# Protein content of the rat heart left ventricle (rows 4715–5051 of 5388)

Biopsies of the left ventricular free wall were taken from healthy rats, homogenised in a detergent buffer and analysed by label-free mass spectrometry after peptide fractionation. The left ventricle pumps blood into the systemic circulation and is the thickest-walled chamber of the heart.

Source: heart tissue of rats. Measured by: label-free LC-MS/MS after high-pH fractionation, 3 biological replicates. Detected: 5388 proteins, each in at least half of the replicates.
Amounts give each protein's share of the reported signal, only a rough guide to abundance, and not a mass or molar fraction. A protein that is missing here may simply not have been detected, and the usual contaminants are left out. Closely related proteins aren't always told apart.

Rank,Gene,Name,Amount (ppm)
4715,Tmem41b,Transmembrane protein 41B,1.8
4716,Mbnl2,Muscleblind-like protein 2,1.8
4717,Aox1,aldehyde oxidase 1,1.8
4718,Mfsd6,major facilitator superfamily domain containing 6,1.8
4719,Proz,"protein Z, vitamin K-dependent plasma glycoprotein",1.8
4720,Nmnat1,nicotinamide nucleotide adenylyltransferase 1,1.8
4721,Ddx18,DEAD (Asp-Glu-Ala-Asp) box polypeptide 18,1.8
4722,Nhlrc3,NHL repeat containing 3,1.8
4723,Smarcb1,"SWI/SNF related, matrix associated, actin dependent regulator of chromatin, subfamily b, member 1",1.8
4724,Amt,aminomethyltransferase,1.8
4725,Mgp,matrix Gla protein,1.8
4726,Zfp512,zinc finger protein 512,1.8
4727,Adam9,ADAM metallopeptidase domain 9,1.8
4728,Phyhip,Phytanoyl-CoA hydroxylase-interacting protein,1.8
4729,Prmt9,protein arginine methyltransferase 10 (putative),1.8
4730,Ttl,tubulin tyrosine ligase,1.8
4731,Shc1,SHC (Src homology 2 domain containing) transforming protein 1,1.8
4732,RGD1309779,similar to ENSANGP00000021391,1.8
4733,Cybb,"cytochrome b-245, beta polypeptide",1.8
4734,Lsg1,Large subunit GTPase 1 homolog,1.8
4735,RGD1304884,similar to RIKEN cDNA 6430548M08,1.8
4736,Vnn3,vanin 3,1.8
4737,Ikbip,Inhibitor of nuclear factor kappa-B kinase-interacting protein,1.8
4738,Kcnj3,"potassium inwardly-rectifying channel, subfamily J, member 3",1.8
4739,Tgfbr2,"transforming growth factor, beta receptor 2",1.8
4740,F8a1,coagulation factor VIII-associated 1,1.8
4741,Ncald,neurocalcin delta,1.8
4742,Pacs2,phosphofurin acidic cluster sorting protein 2,1.8
4743,Dhrs1,dehydrogenase/reductase (SDR family) member 1,1.8
4744,Rpe,ribulose-5-phosphate-3-epimerase,1.8
4745,Acsl4,Long-chain-fatty-acid--CoA ligase 4,1.8
4746,Atp9b,Probable phospholipid-transporting ATPase IIB,1.8
4747,Cttnbp2nl,CTTNBP2 N-terminal like,1.8
4748,Ubac2,UBA domain containing 2,1.7
4749,Top2a,topoisomerase (DNA) II alpha,1.7
4750,Dph2,2-(3-amino-3-carboxypropyl)histidine synthase subunit 2,1.7
4751,Ankrd50,ankyrin repeat domain 50,1.7
4752,Exosc5,exosome component 5,1.7
4753,Spcs1,signal peptidase complex subunit 1 homolog (S. cerevisiae),1.7
4754,Atp2a1,"ATPase, Ca++ transporting, cardiac muscle, fast twitch 1",1.7
4755,ENSRNOG00000042996,Uncharacterized protein,1.7
4756,Nme6,NME/NM23 nucleoside diphosphate kinase 6,1.7
4757,Hook1,hook microtubule-tethering protein 1,1.7
4758,Dpp8,dipeptidylpeptidase 8,1.7
4759,Pnn,"pinin, desmosome associated protein",1.7
4760,Rnf40,"ring finger protein 40, E3 ubiquitin protein ligase",1.7
4761,Anapc1,anaphase promoting complex subunit 1,1.7
4762,Cdc26,cell division cycle 26,1.7
4763,Adam17,ADAM metallopeptidase domain 17,1.7
4764,Atp2b2,"ATPase, Ca++ transporting, plasma membrane 2",1.7
4765,Lyve1,lymphatic vessel endothelial hyaluronan receptor 1,1.7
4766,Gnai3,"guanine nucleotide binding protein (G protein), alpha inhibiting activity polypeptide 3",1.7
4767,Ptbp3,polypyrimidine tract binding protein 3,1.7
4768,Nup210,Nuclear pore membrane glycoprotein 210,1.7
4769,Rab3il1,RAB3A interacting protein (rabin3)-like 1,1.7
4770,Lyrm2,LYR motif-containing protein 2,1.7
4771,Xpo4,exportin 4,1.7
4772,Pex16,peroxisomal biogenesis factor 16,1.7
4773,Patl1,Protein PAT1 homolog 1,1.7
4774,Nmi,N-myc (and STAT) interactor,1.7
4775,Wdr91,WD repeat-containing protein 91,1.7
4776,Wdr11,WD repeat domain 11,1.7
4777,Man1a2,"mannosidase, alpha, class 1A, member 2",1.7
4778,Mst1,Macrophage stimulating 1 (hepatocyte growth factor-like),1.7
4779,Btbd1,BTB (POZ) domain containing 1,1.7
4780,Zc3h13,zinc finger CCCH type containing 13,1.7
4781,Jmy,junction-mediating and regulatory protein,1.7
4782,Itch,itchy E3 ubiquitin protein ligase,1.7
4783,Pja2,"praja ring finger 2, E3 ubiquitin protein ligase",1.7
4784,Ntaq1,Protein N-terminal glutamine amidohydrolase,1.7
4785,Irak1,interleukin-1 receptor-associated kinase 1,1.7
4786,Mlkl,mixed lineage kinase domain-like,1.7
4787,Traf2,Tnf receptor-associated factor 2,1.7
4788,Stxbp5,Syntaxin-binding protein 5,1.7
4789,Mea1,Male-enhanced antigen 1,1.7
4790,Ppp1r14a,"protein phosphatase 1, regulatory (inhibitor) subunit 14A",1.7
4791,Rfesd,Rieske (Fe-S) domain containing,1.7
4792,Xirp2,xin actin-binding repeat containing 2,1.7
4793,Bod1,biorientation of chromosomes in cell division 1,1.7
4794,Ncor1,nuclear receptor co-repressor 1,1.7
4795,Dkk3,dickkopf WNT signaling pathway inhibitor 3,1.7
4796,St3gal6,"ST3 beta-galactoside alpha-2,3-sialyltransferase 6",1.6
4797,Reps2,RALBP1 associated Eps domain containing protein 2,1.6
4798,Ascc2,activating signal cointegrator 1 complex subunit 2,1.6
4799,Sestd1,SEC14 and spectrin domains 1,1.6
4800,Ptprd,"protein tyrosine phosphatase, receptor type, D",1.6
4801,Mthfd2l,"Bifunctional methylenetetrahydrofolate dehydrogenase/cyclohydrolase 2, mitochondrial",1.6
4802,Tor3a,Torsin-3A,1.6
4803,Cnot4,"CCR4-NOT transcription complex, subunit 4",1.6
4804,Cwc22,CWC22 spliceosome-associated protein,1.6
4805,Amph,amphiphysin,1.6
4806,Atg4b,Cysteine protease ATG4B,1.6
4807,Dok7,docking protein 7,1.6
4808,Sec23b,Sec23 homolog B (S. cerevisiae),1.6
4809,Olr1,oxidized low density lipoprotein (lectin-like) receptor 1,1.6
4810,Uprt,uracil phosphoribosyltransferase (FUR1) homolog (S. cerevisiae),1.6
4811,Rchy1,"ring finger and CHY zinc finger domain containing 1, E3 ubiquitin protein ligase",1.6
4812,Proc,protein C,1.6
4813,Dido1,death inducer-obliterator 1,1.6
4814,Ube2g2,ubiquitin-conjugating enzyme E2G 2,1.6
4815,Tfcp2,transcription factor CP2,1.6
4816,Mapkap1,mitogen-activated protein kinase associated protein 1,1.6
4817,Ints13,"asunder, spermatogenesis regulator",1.6
4818,Rcbtb2,RCC1 and BTB domain-containing protein 2,1.6
4819,Wash,WAS protein family homolog,1.6
4820,Gtf2f1,General transcription factor IIF subunit 1,1.6
4821,Pik3c2b,"phosphatidylinositol-4-phosphate 3-kinase, catalytic subunit type 2 beta",1.6
4822,Cyba,"cytochrome b-245, alpha polypeptide",1.6
4823,Apba1,"amyloid beta (A4) precursor protein-binding, family A, member 1",1.6
4824,Gmpr2,guanosine monophosphate reductase 2,1.6
4825,Rapgef1,Rap guanine nucleotide exchange factor (GEF) 1,1.6
4826,Lima1,LIM domain and actin binding 1,1.6
4827,Far1,fatty acyl CoA reductase 1,1.6
4828,Casp8,Caspase-8,1.6
4829,Rpp30,ribonuclease P/MRP 30 subunit,1.6
4830,Usp2,ubiquitin specific peptidase 2,1.6
4831,Lysmd2,"LysM, putative peptidoglycan-binding, domain containing 2",1.6
4832,Isg15,ISG15 ubiquitin-like modifier,1.6
4833,Cdh11,cadherin 11,1.6
4834,Pafah1b3,Platelet-activating factor acetylhydrolase IB subunit alpha1,1.6
4835,Stk38,serine/threonine kinase 38,1.6
4836,Hcls1,hematopoietic cell specific Lyn substrate 1,1.6
4837,Apbb2,"amyloid beta (A4) precursor protein-binding, family B, member 2",1.6
4838,Itga9,"integrin, alpha 9",1.6
4839,Gla,"galactosidase, alpha",1.6
4840,Olfml1,olfactomedin-like 1,1.6
4841,Manba,"mannosidase, beta A, lysosomal",1.6
4842,Idi1,isopentenyl-diphosphate delta isomerase 1,1.6
4843,Arhgef40,Rho guanine nucleotide exchange factor (GEF) 40,1.6
4844,Diap2,diaphanous-related formin 2,1.6
4845,Dnmbp,dynamin binding protein,1.6
4846,Heatr5a,HEAT repeat containing 5A,1.6
4847,Dhx36,ATP-dependent DNA/RNA helicase DHX36,1.6
4848,Ahnak2,AHNAK nucleoprotein 2,1.6
4849,Lipt2,lipoyl(octanoyl) transferase 2 (putative),1.6
4850,Mgam,maltase-glucoamylase,1.6
4851,Tmem38b,Trimeric intracellular cation channel type B,1.5
4852,Timp3,TIMP metallopeptidase inhibitor 3,1.5
4853,Cpne8,copine VIII,1.5
4854,Hmgn3,high mobility group nucleosomal binding domain 3,1.5
4855,Slc4a4,"solute carrier family 4, sodium bicarbonate cotransporter, member 4",1.5
4856,Bcar1,breast cancer anti-estrogen resistance 1,1.5
4857,Anapc4,anaphase promoting complex subunit 4,1.5
4858,Mgrn1,"mahogunin ring finger 1, E3 ubiquitin protein ligase",1.5
4859,Slc11a2,"solute carrier family 11 (proton-coupled divalent metal ion transporter), member 2",1.5
4860,Ddx20,DEAD (Asp-Glu-Ala-Asp) box polypeptide 20,1.5
4861,Pih1d1,PIH1 domain containing 1,1.5
4862,Casp9,"caspase 9, apoptosis-related cysteine peptidase",1.5
4863,Pycr2,"pyrroline-5-carboxylate reductase family, member 2",1.5
4864,Jund,jun D proto-oncogene,1.5
4865,Lysmd1,LysM and putative peptidoglycan-binding domain-containing protein 1,1.5
4866,ENSRNOG00000002198,Uncharacterized protein,1.5
4867,Lemd3,LEM domain containing 3,1.5
4868,Cdc27,cell division cycle 27,1.5
4869,Dap,death-associated protein,1.5
4870,Iws1,Protein IWS1 homolog,1.5
4871,LENG5,TSEN34 tRNA splicing endonuclease subunit,1.5
4872,Man1a1,"mannosidase, alpha, class 1A, member 1",1.5
4873,Grn,granulin,1.5
4874,Dbndd2,dysbindin (dystrobrevin binding protein 1) domain containing 2,1.5
4875,Trim23,tripartite motif-containing 23,1.5
4876,Btk,Bruton agammaglobulinemia tyrosine kinase,1.5
4877,Dhrsx,dehydrogenase/reductase (SDR family) X-linked,1.5
4878,Champ1,chromosome alignment maintaining phosphoprotein 1,1.5
4879,Rac2,"ras-related C3 botulinum toxin substrate 2 (rho family, small GTP binding protein Rac2)",1.5
4880,Akap8,A-kinase anchor protein 8,1.5
4881,Tgfbr3,Transforming growth factor beta receptor type 3,1.5
4882,Inf2,Uncharacterized protein,1.5
4883,Xxylt1,xyloside xylosyltransferase 1,1.5
4884,Znf830,Zinc finger protein 830,1.5
4885,Gpr107,Protein GPR107,1.5
4886,RGD1560129,protein FAM122B-like,1.5
4887,Sec14l2,SEC14-like 2 (S. cerevisiae),1.5
4888,Eny2,enhancer of yellow 2 homolog (Drosophila),1.5
4889,Aida,"axin interactor, dorsalization associated",1.4
4890,Klhl40,kelch-like family member 40,1.4
4891,Ndor1,NADPH dependent diflavin oxidoreductase 1,1.4
4892,B3gat3,"beta-1,3-glucuronyltransferase 3",1.4
4893,Exosc6,exosome component 6,1.4
4894,Tmed8,transmembrane emp24 domain containing 8,1.4
4895,Tarbp2,RISC-loading complex subunit TARBP2,1.4
4896,Abcb9,ABC-type oligopeptide transporter ABCB9,1.4
4897,Fhod1,formin homology 2 domain containing 1,1.4
4898,Tmub1,transmembrane and ubiquitin-like domain containing 1,1.4
4899,Glyctk,Glycerate kinase,1.4
4900,Maged1,Melanoma-associated antigen D1,1.4
4901,Pelp1,"proline, glutamate and leucine rich protein 1",1.4
4902,Adnp,Activity-dependent neuroprotector homeobox protein,1.4
4903,Jchain,Immunoglobulin joining chain,1.4
4904,Lpar1,Lysophosphatidic acid receptor 1,1.4
4905,Polr2l,similar to DNA-directed RNA polymerase II 7.6 kDa polypeptide (RPB10) (RPB7.6) (RPABC5),1.4
4906,Rangrf,RAN guanine nucleotide release factor,1.4
4907,Akap11,A kinase (PRKA) anchor protein 11,1.4
4908,Zc3h4,zinc finger CCCH-type containing 4,1.4
4909,Plxna1,plexin A1,1.4
4910,Ccdc6,coiled-coil domain containing 6,1.4
4911,Pla2g16,"phospholipase A2, group XVI",1.4
4912,Arfgap3,ADP-ribosylation factor GTPase-activating protein 3,1.4
4913,Tex10,testis expressed 10,1.4
4914,Zfp37,zinc finger protein 37,1.4
4915,Sidt2,"SID1 transmembrane family, member 2",1.4
4916,Josd2,Josephin domain containing 2,1.4
4917,Tbc1d2b,"TBC1 domain family, member 2B",1.4
4918,Pole3,DNA polymerase epsilon subunit 3,1.4
4919,Filip1l,filamin A interacting protein 1-like,1.4
4920,Arhgap24,Rho GTPase activating protein 24,1.4
4921,Gimap7,"GTPase, IMAP family member 7",1.4
4922,Pdcd2l,programmed cell death 2-like,1.4
4923,Dnase1l1,deoxyribonuclease 1-like 1,1.4
4924,Ncdn,Neurochondrin,1.4
4925,Rhbdf1,Inactive rhomboid protein 1,1.4
4926,Xpot,"exportin, tRNA",1.4
4927,Tmem165,Putative divalent cation/proton antiporter TMEM165,1.4
4928,Pitpnc1,"phosphatidylinositol transfer protein, cytoplasmic 1",1.4
4929,Rps6ka4,"ribosomal protein S6 kinase, polypeptide 4",1.4
4930,Uba7,ubiquitin-like modifier activating enzyme 7,1.4
4931,LOC501437,CD99 molecule-like 2,1.4
4932,Smpdl3a,Cyclic GMP-AMP phosphodiesterase SMPDL3A,1.4
4933,Becn1,"beclin 1, autophagy related",1.4
4934,Fam107b,"family with sequence similarity 107, member B",1.4
4935,Mvd,mevalonate (diphospho) decarboxylase,1.4
4936,Zcchc6,"zinc finger, CCHC domain containing 6",1.3
4937,Nudt14,nudix (nucleoside diphosphate linked moiety X)-type motif 14,1.3
4938,Amy1a,"amylase, alpha 1A (salivary)",1.3
4939,Elmod2,ELMO/CED-12 domain containing 2,1.3
4940,Nkiras2,NFKB inhibitor interacting Ras-like 2,1.3
4941,Phactr2,phosphatase and actin regulator 2,1.3
4942,BC024139,similar to dystonin isoform 1,1.3
4943,Pip4k2a,Phosphatidylinositol 5-phosphate 4-kinase type-2 alpha,1.3
4944,Cd2bp2,Cd2 (cytoplasmic tail) binding protein 2,1.3
4945,Cfap69,hypothetical protein LOC679609,1.3
4946,Apopt1,"apoptogenic 1, mitochondrial",1.3
4947,Rpusd4,"Pseudouridylate synthase RPUSD4, mitochondrial",1.3
4948,Slc2a1,"Solute carrier family 2, facilitated glucose transporter member 1",1.3
4949,Atp6ap2,"ATPase, H+ transporting, lysosomal accessory protein 2",1.3
4950,Zfand1,"zinc finger, AN1-type domain 1",1.3
4951,Ipo11,importin 11,1.3
4952,Xrcc1,DNA repair protein XRCC1,1.3
4953,Peak1,pseudopodium-enriched atypical kinase 1,1.3
4954,Nedd1,"neural precursor cell expressed, developmentally down-regulated 1",1.3
4955,ENSRNOG00000051317,MORF4 family-associated protein 1,1.3
4956,Map4k4,mitogen-activated protein kinase kinase kinase kinase 4,1.3
4957,Pde4d,"phosphodiesterase 4D, cAMP-specific",1.3
4958,Pum2,pumilio RNA-binding family member 2,1.3
4959,Atp11c,"ATPase, class VI, type 11C",1.3
4960,Agpat2,1-acylglycerol-3-phosphate O-acyltransferase 2,1.3
4961,Sptlc2,"serine palmitoyltransferase, long chain base subunit 2",1.3
4962,RGD1562037,similar to OTTHUMP00000046255,1.3
4963,Abhd4,abhydrolase domain containing 4,1.3
4964,Rogdi,Protein rogdi homolog,1.3
4965,Ddo,D-aspartate oxidase,1.3
4966,Ptpn9,Tyrosine-protein phosphatase non-receptor type 9,1.3
4967,Schip1,schwannomin interacting protein 1,1.3
4968,Sgce,"sarcoglycan, epsilon",1.3
4969,Tdrkh,tudor and KH domain containing,1.3
4970,Clcn7,"chloride channel, voltage-sensitive 7",1.3
4971,Kif3a,kinesin family member 3a,1.3
4972,Ptms,parathymosin,1.3
4973,Casp1,caspase 1,1.3
4974,Tm9sf1,Transmembrane 9 superfamily member 1,1.3
4975,Prss3b,"protease, serine, 3",1.3
4976,Abca9,"ATP-binding cassette, subfamily A (ABC1), member 9",1.3
4977,Usp46,ubiquitin specific peptidase 46,1.3
4978,Btd,biotinidase,1.2
4979,Cbx5,chromobox homolog 5,1.2
4980,Edc3,enhancer of mRNA decapping 3,1.2
4981,Fcer1g,"Fc fragment of IgE, high affinity I, receptor for",1.2
4982,Ankh,ANKH inorganic pyrophosphate transport regulator,1.2
4983,Lsmem1,leucine-rich single-pass membrane protein 1,1.2
4984,Dnaaf5,HEAT repeat containing 2,1.2
4985,Ints3,integrator complex subunit 3,1.2
4986,Ythdf2,"YTH domain family, member 2",1.2
4987,Gnl3l,guanine nucleotide binding protein-like 3 (nucleolar)-like,1.2
4988,Cep170,Uncharacterized protein,1.2
4989,Dpysl5,Dihydropyrimidinase-related protein 5,1.2
4990,Hlcs,holocarboxylase synthetase (biotin-(proprionyl-CoA-carboxylase (ATP-hydrolysing)) ligase),1.2
4991,Alg13,UDP-N-acetylglucosamine transferase subunit ALG13,1.2
4992,Brix1,"BRX1, biogenesis of ribosomes, homolog (S. cerevisiae)",1.2
4993,Psmd10,"proteasome (prosome, macropain) 26S subunit, non-ATPase, 10",1.2
4994,Prkd1,Serine/threonine-protein kinase D1,1.2
4995,Alox5,arachidonate 5-lipoxygenase,1.2
4996,Patj,InaD-like protein,1.2
4997,Neu1,neuraminidase 1,1.2
4998,Malsu1,mitochondrial assembly of ribosomal large subunit 1,1.2
4999,Tsc22d2,"TSC22 domain family, member 2",1.2
5000,Syk,spleen tyrosine kinase,1.2
5001,Chl1,cell adhesion molecule L1-like,1.2
5002,Phyhd1,phytanoyl-CoA dioxygenase domain containing 1,1.2
5003,Fyb1,FYN-binding protein 1,1.2
5004,ENSRNOG00000020628,rCG54286-like,1.2
5005,Nod1,nucleotide-binding oligomerization domain containing 1,1.2
5006,Fam160b2,"family with sequence similarity 160, member B2",1.2
5007,Aktip,AKT interacting protein,1.2
5008,Mpp5,"membrane protein, palmitoylated 5 (MAGUK p55 subfamily member 5)",1.2
5009,Mpped2,Metallophosphoesterase MPPED2,1.2
5010,Gtpbp8,GTP-binding protein 8,1.2
5011,Npc1,"Niemann-Pick disease, type C1",1.2
5012,Urgcp,upregulator of cell proliferation,1.2
5013,Heatr5b,HEAT repeat containing 5B,1.2
5014,RGD1307158,RIKEN cDNA A630007B06 gene,1.2
5015,Igsf1,"immunoglobulin superfamily, member 1",1.2
5016,Lrrfip2,Leucine-rich repeat flightless-interacting protein 2,1.2
5017,Tbc1d24,"TBC1 domain family, member 24",1.1
5018,RGD1560833,MKL/myocardin-like 2,1.1
5019,C2cd5,C2 calcium-dependent domain containing 5,1.1
5020,Reep3,receptor accessory protein 3,1.1
5021,Decr2,"Peroxisomal 2,4-dienoyl-CoA reductase [(3E)-enoyl-CoA-producing]",1.1
5022,Fgd5,"FYVE, RhoGEF and PH domain containing 5",1.1
5023,Aldob,"aldolase B, fructose-bisphosphate",1.1
5024,Cyld,cylindromatosis (turban tumor syndrome),1.1
5025,Pde7b,phosphodiesterase 7B,1.1
5026,Plekha2,"pleckstrin homology domain-containing, family A (phosphoinositide binding specific) member 2",1.1
5027,Pyroxd1,pyridine nucleotide-disulphide oxidoreductase domain 1,1.1
5028,Dusp28,dual specificity phosphatase 28,1.1
5029,Trim7,tripartite motif-containing 7,1.1
5030,Dhrs13,similar to hypothetical protein MGC23280,1.1
5031,Pip5k1a,"phosphatidylinositol-4-phosphate 5-kinase, type 1, alpha",1.1
5032,Samd4a,sterile alpha motif domain containing 4A,1.1
5033,Bid,BH3-interacting domain death agonist,1.1
5034,Gpihbp1,glycosylphosphatidylinositol anchored high density lipoprotein binding protein 1,1.1
5035,Sbk2,Serine/threonine-protein kinase SBK2,1.1
5036,Alg11,"ALG11, alpha-1,2-mannosyltransferase",1.1
5037,Setx,senataxin,1.1
5038,Mlf2,myeloid leukemia factor 2,1.1
5039,Pnpla6,patatin-like phospholipase domain containing 6,1.1
5040,Tcf25,transcription factor 25 (basic helix-loop-helix),1.1
5041,Mettl22,methyltransferase like 22,1.1
5042,Stn1,oligonucleotide/oligosaccharide-binding fold containing 1,1.1
5043,Npr2,natriuretic peptide receptor 2,1.1
5044,Qsox1,Sulfhydryl oxidase 1,1.1
5045,Igfbp3,insulin-like growth factor binding protein 3,1.1
5046,Crtc1,CREB regulated transcription coactivator 1,1.1
5047,Ncoa1,nuclear receptor coactivator 1,1.1
5048,Sh3d19,SH3 domain containing 19,1.1
5049,Cers4,ceramide synthase 4,1.1
5050,Eif4ebp3,ankyrin repeat and KH domain containing 1,1.1
5051,Fer,fer (fps/fes related) tyrosine kinase,1.1